## Dihydrocholesterol

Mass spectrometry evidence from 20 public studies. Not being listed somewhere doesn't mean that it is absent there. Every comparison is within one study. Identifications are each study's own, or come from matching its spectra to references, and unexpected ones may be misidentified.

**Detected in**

blood serum (Mus musculus)  5 studies
liver (Mus musculus)  4 studies
heart (Mus musculus)  3 studies
feces (Homo sapiens)  2 studies
feces (Felis catus)  1 study
PC-3 cells (Homo sapiens)  1 study
K562 cells (Homo sapiens)  1 study
cerebellum (Homo sapiens)  1 study
inferior temporal gyrus (Homo sapiens)  1 study
lung (Mus musculus)  1 study
bone marrow-derived macrophages (Mus musculus)  1 study
cecal contents (Mus musculus with Clostridium sporogenes)  1 study
feces (Mus musculus with Clostridium sporogenes)  1 study
urine (Mus musculus)  1 study
cecal contents (Mus musculus with Bacteroides thetaiotaomicron with Clostridium sporogenes with Escherichia coli)  1 study
cecal contents (Mus musculus with Bacteroides thetaiotaomicron with Clostridium sporogenes with Escherichia coli with Clostridioides difficile)  1 study
brain (Mus musculus)  1 study
esophageal epithelium (Rattus norvegicus)  1 study
feces (Sus scrofa)  1 study
feces (Sus scrofa with Escherichia coli)  1 study
feces (microbial community with Canis lupus familiaris)  1 study
feces (microbial community with Homo sapiens)  1 study

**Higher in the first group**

fldC mutant vs wild-type Clostridium sporogenes colonization, in serum of germ-free Swiss Webster mice mono-colonized with Clostridium sporogenes: 1.8-fold (n=5)
old (over 20 months) vs young (under 15 months), in brain of male C57BL/6N mice: 1.7-fold (n=11)
db/db vs WT, both exposed to room air, in lungs of 10-week-old female db/db mice vs lungs of 10-week-old female WT C57BL/6J mice: 1.6-fold (n=8)

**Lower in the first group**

day 6 vs day -1 in sham-dosed controls, in feces of weaned piglets: 16-fold (n=4)
age 2 months vs birth, in feces of infants and young children: 2.9-fold (n=40)
age 6 months vs birth, in feces of infants and young children: 3.4-fold (n=40)